**PI 18:0_22:2**

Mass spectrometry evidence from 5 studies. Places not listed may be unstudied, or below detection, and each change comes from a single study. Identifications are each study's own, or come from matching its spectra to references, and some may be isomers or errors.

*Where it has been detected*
  K562 cells (Homo sapiens)  1 study
  blood plasma (Homo sapiens)  1 study
  MIA PaCa-2 cells (Homo sapiens)  1 study
  RCC4 cells (Homo sapiens)  1 study

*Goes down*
  outer layer of 3D spheroid vs 2D monolayer, in human HCT 116 colon carcinoma cells: 1.9-fold (n=4)